== Gallus gallus MIER1 – Mesoderm induction early response protein 1 ==

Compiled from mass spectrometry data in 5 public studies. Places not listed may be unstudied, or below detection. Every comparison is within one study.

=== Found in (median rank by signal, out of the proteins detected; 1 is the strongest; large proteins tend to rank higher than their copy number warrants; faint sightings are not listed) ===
bursa of Fabricius (Gallus gallus with Reticuloendotheliosis virus)  #2300 of 5600 (1 study)
DT40 cells  #3000 of 6100 (1 study)
midbrain  #4000 of 5800 (1 study)

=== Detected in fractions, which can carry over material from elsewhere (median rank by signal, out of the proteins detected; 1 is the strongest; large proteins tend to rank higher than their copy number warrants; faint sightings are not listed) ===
DT40 cells, chromatin  #65 of 4200 (1 study)

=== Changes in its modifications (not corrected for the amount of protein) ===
S379 phosphorylation (F1NDG9): cold storage at 16 °C for 1 day vs fresh [chicken embryos (blastoderm)]: 1.3x higher (n=3)
S379 phosphorylation (F1NDG9): diapause (cold storage at 16 °C for about a week) vs fresh [chicken embryos (blastoderm)]: 1.5x higher (n=3)